**Effect of 12 h auxin-induced UPF1 depletion on the proteome of human HCT116 cells**

Nonsense-mediated mRNA decay (NMD) destroys mRNAs with premature stop codons, and its core helicase UPF1 is essential in human cells. HCT116 colorectal cancer cells carrying a degron-tagged UPF1 and an auxin receptor were treated with indole-3-acetic acid for 12 h to degrade UPF1, and compared with DMSO-treated cells.

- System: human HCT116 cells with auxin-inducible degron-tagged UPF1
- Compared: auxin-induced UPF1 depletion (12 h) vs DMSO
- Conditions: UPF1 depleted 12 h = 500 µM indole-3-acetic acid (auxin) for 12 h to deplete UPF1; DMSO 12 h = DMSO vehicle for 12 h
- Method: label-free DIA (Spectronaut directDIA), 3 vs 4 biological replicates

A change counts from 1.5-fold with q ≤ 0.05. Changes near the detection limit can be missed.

Of 8326 proteins tested, 208 were higher and 53 lower in “UPF1 depleted 12 h” than in “DMSO 12 h”.

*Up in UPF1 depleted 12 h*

| Gene name | Protein | Fold | Same direction in |
| --- | --- | --- | --- |
| ATF3 | Cyclic AMP-dependent transcription factor ATF-3 | 10× | 3/3 |
| LTN1 | E3 ubiquitin-protein ligase listerin | 8.2× | 3/3 |
| SEC31A | Protein transport protein Sec31A | 7.6× | 3/3 |
| ADAMTS14 | A disintegrin and metalloproteinase with thrombospondin motifs 14 | 7.3× | 3/3 |
| HERPUD1 | Homocysteine-responsive endoplasmic reticulum-resident ubiquitin-like domain member 1 protein | 6.3× | 3/3 |
| PCSK9 | Proprotein convertase subtilisin/kexin type 9 | 5.8× | 3/3 |
| STC2 | Stanniocalcin-2 | 5.6× | 3/3 |
| SESN2 | Sestrin-2 | 5.1× | 3/3 |
| PTBP2 | Polypyrimidine tract-binding protein 2 | 4.8× | 3/3 |
| BRF2 | Transcription factor IIIB 50 kDa subunit | 4.7× | 3/3 |
| MSH5-SAPCD1 | DNA mismatch repair protein | 4.5× | 3/3 |
| SCNN1A | Epithelial sodium channel subunit alpha | 4.1× | 3/3 |
| ABHD4 | (Lyso)-N-acylphosphatidylethanolamine lipase | 4.1× | 3/3 |
| PIDD1 |  | 3.9× | 3/3 |
| KMT2B | Histone-lysine N-methyltransferase 2B | 3.8× | 3/3 |
| LDLR | Low-density lipoprotein receptor | 3.8× | 3/3 |
| TAF1D | TATA box-binding protein-associated factor RNA polymerase I subunit D | 3.7× | 3/3 |
| TSPYL2 | Testis-specific Y-encoded-like protein 2 | 3.6× | 3/3 |
| SCD | Stearoyl-CoA desaturase | 3.4× | 3/3 |
| FAM193A | Protein FAM193A | 3.4× | 3/3 |
| WHAMM | WASP homolog-associated protein with actin, membranes and microtubules | 3.3× | 3/3 |
| GDF15 | Growth/differentiation factor 15 | 3.2× | 3/3 |
| RASSF1 | Ras association domain-containing protein 1 | 3.2× | 3/3 |
| TEP1 | Telomerase protein component 1 | 3.1× | 3/3 |
| DNAJB9 | DnaJ homolog subfamily B member 9 | 3.1× | 3/3 |
| GADD45B | Growth arrest and DNA damage-inducible protein GADD45 beta | 3× | 3/3 |
| TNFSF9 | Tumor necrosis factor ligand superfamily member 9 | 3× | 3/3 |
| GABARAPL1 | Gamma-aminobutyric acid receptor-associated protein-like 1 | 3× | 3/3 |
| FAM219B | Protein FAM219B | 3× | 3/3 |
| BHLHA15 | Class A basic helix-loop-helix protein 15 | 2.9× | 3/3 |
| MKRN3 | E3 ubiquitin-protein ligase makorin-3 | 2.9× | 3/3 |
| JUN | Transcription factor Jun | 2.9× | 3/3 |
| ABCA7 | Phospholipid-transporting ATPase ABCA7 | 2.9× | 3/3 |
| CENPE | Centromere-associated protein E | 2.8× | 3/3 |
| SREBF1 | Sterol regulatory element-binding protein 1 | 2.8× | 3/3 |
| APOD | Apolipoprotein D | 2.8× | 3/3 |
| PHLDA3 | Pleckstrin homology-like domain family A member 3 | 2.7× | 3/3 |
| POLD4 | DNA polymerase delta subunit 4 | 2.7× | 3/3 |
| SLC25A38 | Mitochondrial glycine transporter | 2.7× | 3/3 |
| NBPF26 | NBPF family member NBPF26 | 2.6× | 3/3 |
| FBXO44 | F-box only protein 44 | 2.6× | 3/3 |
| NAT9 | Alpha/beta-tubulin-N-acetyltransferase 9 | 2.6× | 3/3 |
| ITFG2 | KICSTOR complex protein ITFG2 | 2.5× | 3/3 |
| TNKS | Poly [ADP-ribose] polymerase tankyrase-1 | 2.5× | 3/3 |
| MAFF | Transcription factor MafF | 2.4× | 3/3 |
| TNFRSF12A | Tumor necrosis factor receptor superfamily member 12A | 2.4× | 3/3 |
| MVK | Mevalonate kinase | 2.4× | 3/3 |
| A0A6Q8PHD2 | Interferon-related developmental regulator 1 | 2.4× | 3/3 |
| SREBF2 | Sterol regulatory element-binding protein 2 | 2.4× | 3/3 |
| ULBP1 | UL16-binding protein 1 | 2.3× | 3/3 |
| ZFP36L1 | mRNA decay activator protein ZFP36L1 | 2.3× | 3/3 |
| AGRN | Agrin | 2.3× | 3/3 |
| TMEM242 | Transmembrane protein 242 | 2.3× | 3/3 |
| TRNP1 | TMF-regulated nuclear protein 1 | 2.3× | 3/3 |
| PLXNA3 | Plexin-A3 | 2.3× | 3/3 |
| NCOR1 | Nuclear receptor corepressor 1 | 2.2× | 3/3 |
| SLC7A11 | Cystine/glutamate transporter | 2.2× | 3/3 |
| RHOB | Rho-related GTP-binding protein RhoB | 2.2× | 3/3 |
| AP5Z1 | AP-5 complex subunit zeta-1 | 2.2× | 3/3 |
| SMG9 | Nonsense-mediated mRNA decay factor SMG9 | 2.2× | 3/3 |
| SLC7A6OS | Probable RNA polymerase II nuclear localization protein SLC7A6OS | 2.2× | 3/3 |
| ZNF276 | Zinc finger protein 276 | 2.2× | 3/3 |
| CNTNAP3 | Contactin-associated protein-like 3 | 2.2× | 3/3 |
| ATAD5 | ATPase family AAA domain-containing protein 5 | 2.2× | 3/3 |
| MID1IP1 | Mid1-interacting protein 1 | 2.1× | 3/3 |
| WHR1 | STK19 | 2.1× | 3/3 |
| HMOX1 | Heme oxygenase 1 | 2.1× | 3/3 |
| LPIN1 | Phosphatidate phosphatase LPIN1 | 2.1× | 3/3 |
| LRIG2 | Leucine-rich repeats and immunoglobulin-like domains protein 2 | 2.1× | 3/3 |
| ZFP36 | mRNA decay activator protein ZFP36 | 2.1× | 3/3 |
| GORAB | RAB6-interacting golgin | 2.1× | 3/3 |
| ANKS3 | Ankyrin repeat and SAM domain-containing protein 3 | 2.1× | 3/3 |
| LAMA5 | Laminin subunit alpha-5 | 2.1× | 3/3 |
| GTPBP2 | GTP-binding protein 2 | 2× | 3/3 |
| CLDN4 | Claudin-4 | 2× | 3/3 |
| MTRFR | Mitochondrial translation release factor in rescue | 2× | 3/3 |
| CBLC | E3 ubiquitin-protein ligase CBL-C | 2× | 3/3 |
| ABHD3 | Phospholipase ABHD3 | 2× | 3/3 |
| SMIM14 | Small integral membrane protein 14 | 2× | 3/3 |
| CEP95 | Centrosomal protein of 95 kDa | 2× | 3/3 |
| KDM5A | Lysine-specific demethylase 5A | 2× | 3/3 |
| NPC1 | NPC intracellular cholesterol transporter 1 | 2× | 3/3 |
| ZBTB17 | Zinc finger and BTB domain-containing protein 17 | 2× | 3/3 |
| FNBP4 | Formin-binding protein 4 | 2× | 3/3 |
| ENGASE | Cytosolic endo-beta-N-acetylglucosaminidase | 1.9× | 3/3 |
| C1orf116 |  | 1.9× | 3/3 |
| PSMC3IP | Homologous-pairing protein 2 homolog | 1.9× | 3/3 |
| BBC3 | Bcl-2-binding component 3, isoforms 1/2 | 1.9× | 3/3 |
| CASC3 | Protein CASC3 | 1.9× | 3/3 |
| CLK1 | Dual specificity protein kinase CLK1 | 1.9× | 3/3 |
| KLF2 | Krueppel-like factor 2 | 1.9× | 3/3 |
| KDM4C | Lysine-specific demethylase 4C | 1.9× | 3/3 |
| MLXIPL | Carbohydrate-responsive element-binding protein | 1.9× | 3/3 |
| ELF3 | ETS-related transcription factor Elf-3 | 1.9× | 3/3 |
| SP140L | Nuclear body protein SP140-like protein | 1.9× | 3/3 |
| FAM241B | Protein FAM241B | 1.9× | 3/3 |
| DNAJB2 | DnaJ homolog subfamily B member 2 | 1.9× | 3/3 |
| SRSF8 | Serine/arginine-rich splicing factor 8 | 1.9× | 3/3 |
| SQLE | Squalene monooxygenase | 1.9× | 3/3 |
| CYB561 | Transmembrane ascorbate-dependent reductase CYB561 | 1.9× | 3/3 |
| LZTR1 | Leucine-zipper-like transcriptional regulator 1 | 1.9× | 3/3 |
| SPPL2B | Signal peptide peptidase-like 2B | 1.9× | 3/3 |
| CENPJ | Centromere protein J | 1.9× | 3/3 |
| RIOK3 | Serine/threonine-protein kinase RIO3 | 1.9× | 3/3 |
| SC5D | Lathosterol oxidase | 1.9× | 3/3 |
| RNASEL | 2-5A-dependent ribonuclease | 1.8× | 3/3 |
| SUGP2 | SURP and G-patch domain-containing protein 2 | 1.8× | 3/3 |
| CDKN2B | Cyclin-dependent kinase 4 inhibitor B | 1.8× | 3/3 |
| SMG1 | Serine/threonine-protein kinase SMG1 | 1.8× | 3/3 |
| IER2 | Immediate early response gene 2 protein | 1.8× | 3/3 |
| ABHD2 | Monoacylglycerol lipase ABHD2 | 1.8× | 3/3 |
| SLC29A2 | Equilibrative nucleoside transporter 2 | 1.8× | 3/3 |
| PPT2 | Lysosomal thioesterase PPT2 | 1.8× | 3/3 |
| PRNP | Major prion protein | 1.8× | 3/3 |
| MRFAP1L2 | MORF4 family associated protein 1 like 2 | 1.8× | 3/3 |
| SMG5 | Nonsense-mediated mRNA decay factor SMG5 | 1.8× | 3/3 |
| ENSG00000291171 |  | 1.8× | 3/3 |
| CEP89 | Centrosomal protein of 89 kDa | 1.8× | 3/3 |
| PLIN2 | Perilipin-2 | 1.8× | 3/3 |
| CDKN1A | Cyclin-dependent kinase inhibitor 1 | 1.8× | 3/3 |
| ZFAND3 | AN1-type zinc finger protein 3 | 1.8× | 3/3 |
| NISCH | Nischarin | 1.8× | 3/3 |
| PMAIP1 | Phorbol-12-myristate-13-acetate-induced protein 1 | 1.8× | 3/3 |
| ZNF649 | Zinc finger protein 649 | 1.7× | 3/3 |
| LAMB3 | Laminin subunit beta-3 | 1.7× | 3/3 |
| NFE2L1 | Endoplasmic reticulum membrane sensor NFE2L1 | 1.7× | 3/3 |
| PFKFB4 | 6-phosphofructo-2-kinase/fructose-2,6-bisphosphatase 4 | 1.7× | 3/3 |
| ULBP3 | UL16-binding protein 3 | 1.7× | 3/3 |
| TNFRSF10C | Tumor necrosis factor receptor superfamily member 10C | 1.7× | 3/3 |
| FCHSD1 | F-BAR and double SH3 domains protein 1 | 1.7× | 3/3 |
| DZIP3 | E3 ubiquitin-protein ligase DZIP3 | 1.7× | 3/3 |
| TNFRSF10B | Tumor necrosis factor receptor superfamily member 10B | 1.7× | 3/3 |
| SMIM7 | Small integral membrane protein 7 | 1.7× | 3/3 |
| AP5S1 | AP-5 complex subunit sigma-1 | 1.7× | 3/3 |
| R3HCC1L | Coiled-coil domain-containing protein R3HCC1L | 1.7× | 3/3 |
| MAP1LC3B2 | Microtubule-associated protein 1 light chain 3 beta 2 | 1.7× | 3/3 |
| SPG11 | Spatacsin | 1.7× | 3/3 |
| ZSWIM8 | Zinc finger SWIM domain-containing protein 8 | 1.7× | 3/3 |
| APOE | Apolipoprotein E | 1.7× | 3/3 |
| PHF20L1 | PHD finger protein 20-like protein 1 | 1.7× | 3/3 |
| FCHO1 | F-BAR domain only protein 1 | 1.7× | 3/3 |
| NAXD | ATP-dependent (S)-NAD(P)H-hydrate dehydratase | 1.7× | 3/3 |
| YPEL5 | Protein yippee-like 5 | 1.7× | 3/3 |
| ERN1 | Serine/threonine-protein kinase/endoribonuclease IRE1 | 1.7× | 3/3 |
| MST1R | Macrophage-stimulating protein receptor | 1.7× | 3/3 |
| MCL1 | Induced myeloid leukemia cell differentiation protein Mcl-1 | 1.7× | 3/3 |
| TXNL4B | Thioredoxin-like protein 4B | 1.7× | 3/3 |
| MSMO1 | Methylsterol monooxygenase 1 | 1.7× | 3/3 |
| SYVN1 | E3 ubiquitin-protein ligase synoviolin | 1.7× | 3/3 |
| TSTD2 | Thiosulfate sulfurtransferase/rhodanese-like domain-containing protein 2 | 1.7× | 3/3 |
| ICOSLG | ICOS ligand | 1.7× | 3/3 |
| NAGS | N-acetylglutamate synthase, mitochondrial | 1.6× | 3/3 |
| BTN2A1 | Butyrophilin subfamily 2 member A1 | 1.6× | 3/3 |
| CEBPB | CCAAT/enhancer-binding protein beta | 1.6× | 3/3 |
| TNFRSF1A | Tumor necrosis factor receptor superfamily member 1A | 1.6× | 3/3 |
| CCDC134 | Coiled-coil domain-containing protein 134 | 1.6× | 3/3 |
| MTG2 | Mitochondrial ribosome-associated GTPase 2 | 1.6× | 3/3 |
| COX19 | Cytochrome c oxidase assembly protein COX19 | 1.6× | 3/3 |
| IER3 | Radiation-inducible immediate-early gene IEX-1 | 1.6× | 3/3 |
| ITPKC | Inositol-trisphosphate 3-kinase C | 1.6× | 3/3 |
| ZNF431 | Zinc finger protein 431 | 1.6× | 3/3 |
| HSPB8 | Heat shock protein beta-8 | 1.6× | 3/3 |
| PRKRIP1 | PRKR-interacting protein 1 | 1.6× | 3/3 |
| SCLT1 | Sodium channel and clathrin linker 1 | 1.6× | 3/3 |
| ADGRG1 | Adhesion G-protein coupled receptor G1 | 1.6× | 3/3 |
| CYB5D2 | Neuferricin | 1.6× | 3/3 |
| FUT1 | Galactoside alpha-(1,2)-fucosyltransferase 1 | 1.6× | 3/3 |
| KCTD5 | BTB/POZ domain-containing protein KCTD5 | 1.6× | 3/3 |
| BDP1 | Transcription factor TFIIIB component B'' homolog | 1.6× | 3/3 |
| CEP290 | Centrosomal protein of 290 kDa | 1.6× | 3/3 |
| KCTD2 | BTB/POZ domain-containing protein KCTD2 | 1.6× | 3/3 |
| SRSF2 | Serine/arginine-rich splicing factor 2 | 1.6× | 3/3 |
| CENPL | Centromere protein L | 1.6× | 3/3 |
| DNA2 | DNA replication ATP-dependent helicase/nuclease DNA2 | 1.6× | 3/3 |
| MICB | MHC class I polypeptide-related sequence B | 1.6× | 3/3 |
| PTCD2 | Pentatricopeptide repeat-containing protein 2, mitochondrial | 1.6× | 3/3 |
| CDAN1 | Codanin-1 | 1.6× | 3/3 |
| CCDC137 | Coiled-coil domain-containing protein 137 | 1.6× | 3/3 |
| PCNT | Pericentrin | 1.6× | 3/3 |
| SARAF | Store-operated calcium entry-associated regulatory factor | 1.6× | 3/3 |
| GXYLT1 | Glucoside xylosyltransferase 1 | 1.6× | 3/3 |
| BBS2 | BBSome complex member BBS2 | 1.6× | 3/3 |
| PDZD11 | PDZ domain-containing protein 11 | 1.6× | 3/3 |
| HSPA1B | Heat shock 70 kDa protein 1B | 1.5× | 3/3 |
| LARP1B | La-related protein 1B | 1.5× | 3/3 |
| CAMKK1 | Calcium/calmodulin-dependent protein kinase kinase 1 | 1.5× | 3/3 |
| GOSR2 | Golgi SNAP receptor complex member 2 | 1.5× | 3/3 |
| SERINC1 | Serine incorporator 1 | 1.5× | 3/3 |
| SEMA3A | Semaphorin-3A | 1.5× | 3/3 |
| SH2D3A | SH2 domain-containing protein 3A | 1.5× | 3/3 |
| DIP2C | Disco-interacting protein 2 homolog C | 1.5× | 3/3 |
| PI4K2A | Phosphatidylinositol 4-kinase type 2-alpha | 1.5× | 3/3 |
| MAFG | Transcription factor MafG | 1.5× | 3/3 |
| NR2C1 | Nuclear receptor subfamily 2 group C member 1 | 1.5× | 3/3 |
| CDKN2D | Cyclin-dependent kinase 4 inhibitor D | 1.5× | 3/3 |
| ANKRD10 | Ankyrin repeat domain-containing protein 10 | 1.5× | 3/3 |
| SNAPC3 | snRNA-activating protein complex subunit 3 | 1.5× | 3/3 |
| IDI1 | Isopentenyl-diphosphate Delta-isomerase 1 | 1.5× | 3/3 |
| PLXND1 | Plexin-D1 | 1.5× | 3/3 |
| DMWD | Dystrophia myotonica WD repeat-containing protein | 1.5× | 3/3 |
| TMEM41B | Transmembrane protein 41B | 1.5× | 3/3 |
| APLF | Aprataxin and PNK-like factor | 1.5× | 3/3 |
| DNAJB5 | DnaJ homolog subfamily B member 5 | 1.5× | 3/3 |
| KDM4A | Lysine-specific demethylase 4A | 1.5× | 3/3 |
| CCDC32 | Coiled-coil domain-containing protein 32 | 1.5× | 3/3 |
| CEP112 | Centrosomal protein of 112 kDa | 1.5× | 3/3 |
| LETMD1 | LETM1 domain-containing protein 1 | 1.5× | 3/3 |
| ORC6 | Origin recognition complex subunit 6 | 1.5× | 3/3 |

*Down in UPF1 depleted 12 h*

| Gene name | Name | Fold | Same direction in |
| --- | --- | --- | --- |
| UPF1 | Regulator of nonsense transcripts 1 | 16× | 3/3 |
| AFAP1L1 | Actin filament-associated protein 1-like 1 | 2.5× | 3/3 |
| ERVMER34-1 | Endogenous retroviral envelope protein HEMO | 2.5× | 3/3 |
| TNFRSF21 | Tumor necrosis factor receptor superfamily member 21 | 2.2× | 3/3 |
| ZIC2 | Zinc finger protein ZIC 2 | 2.1× | 3/3 |
| GAL | Galanin peptides | 2.1× | 3/3 |
| CST6 | Cystatin-M | 2× | 3/3 |
| TMEM184C | Transmembrane protein 184C | 1.9× | 3/3 |
| PHLPP1 | PH domain leucine-rich repeat-containing protein phosphatase 1 | 1.8× | 3/3 |
| CDCA7 | Cell division cycle-associated protein 7 | 1.8× | 3/3 |
| SCG2 | Secretogranin-2 | 1.8× | 3/3 |
| CCNE2 | G1/S-specific cyclin-E2 | 1.8× | 3/3 |
| FSTL1 | Follistatin-related protein 1 | 1.7× | 3/3 |
| COL18A1 | Collagen alpha-1(XVIII) chain | 1.7× | 3/3 |
| RHOBTB3 | Rho-related BTB domain-containing protein 3 | 1.7× | 3/3 |
| DIRAS1 | GTP-binding protein Di-Ras1 | 1.7× | 3/3 |
| TSPAN3 | Tetraspanin-3 | 1.7× | 3/3 |
| FAU | Ubiquitin-like FUBI-ribosomal protein eS30 fusion protein | 1.7× | 3/3 |
| GNPTAB | N-acetylglucosamine-1-phosphotransferase subunits alpha/beta | 1.7× | 3/3 |
| IGFBP2 | Insulin-like growth factor-binding protein 2 | 1.7× | 3/3 |
| YY1AP1 | YY1-associated protein 1 | 1.7× | 3/3 |
| CST3 | Cystatin-C | 1.7× | 3/3 |
| LRRC58 | Leucine-rich repeat-containing protein 58 | 1.7× | 3/3 |
| LRR1 | Leucine-rich repeat protein 1 | 1.6× | 3/3 |
| ADGRA3 | Adhesion G protein-coupled receptor A3 | 1.6× | 3/3 |
| EXO1 | Exonuclease 1 | 1.6× | 3/3 |
| OBI1 | ORC ubiquitin ligase 1 | 1.6× | 3/3 |
| AHR | Aryl hydrocarbon receptor | 1.6× | 3/3 |
| ZNF839 | Zinc finger protein 839 | 1.6× | 3/3 |
| ARHGEF26 | Rho guanine nucleotide exchange factor 26 | 1.6× | 3/3 |
| NXPH4 | Neurexophilin-4 | 1.6× | 3/3 |
| KBTBD7 | Kelch repeat and BTB domain-containing protein 7 | 1.6× | 3/3 |
| NMU | Neuromedin-U | 1.6× | 3/3 |
| CCNB2 | G2/mitotic-specific cyclin-B2 | 1.6× | 3/3 |
| DCAF16 | DDB1- and CUL4-associated factor 16 | 1.6× | 3/3 |
| TIMP2 | Metalloproteinase inhibitor 2 | 1.6× | 3/3 |
| TGFB1 | Transforming growth factor beta-1 proprotein | 1.6× | 3/3 |
| NPW | Neuropeptide W | 1.6× | 3/3 |
| RNF169 | E3 ubiquitin-protein ligase RNF169 | 1.6× | 3/3 |
| CDC20 | Cell division cycle protein 20 homolog | 1.6× | 3/3 |
| EID2 | EP300-interacting inhibitor of differentiation 2 | 1.6× | 3/3 |
| PRRX2 | Paired mesoderm homeobox protein 2 | 1.6× | 3/3 |
| CLK2 | Dual specificity protein kinase CLK2 | 1.6× | 3/3 |
| CHST12 | Carbohydrate sulfotransferase 12 | 1.5× | 3/3 |
| MAML1 | Mastermind-like protein 1 | 1.5× | 3/3 |
| NARF | Nuclear prelamin A recognition factor | 1.5× | 3/3 |
| MTHFR | Methylenetetrahydrofolate reductase (NADPH) | 1.5× | 3/3 |
| TNFRSF6B | Tumor necrosis factor receptor superfamily member 6B | 1.5× | 3/3 |
| TMBIM6 | Bax inhibitor 1 | 1.5× | 3/3 |
| QSOX1 | Sulfhydryl oxidase 1 | 1.5× | 3/3 |
| CHCHD2 | Coiled-coil-helix-coiled-coil-helix domain-containing protein 2 | 1.5× | 3/3 |
| LAPTM4B | Lysosomal-associated transmembrane protein 4B | 1.5× | 3/3 |
| SEMA4C | Semaphorin-4C | 1.5× | 3/3 |

Besides ATF3 and GADD45B, several ER-stress proteins rise (HERPUD1, DNAJB9, the IRE1 kinase ERN1), as do sterol-regulated LDLR, PCSK9 and SCD. Falling proteins include cell-cycle factors such as CCNE2, EXO1 and CDCA7. The aryl hydrocarbon receptor, which indole compounds can activate, also decreases, so part of the response could reflect auxin rather than UPF1 loss.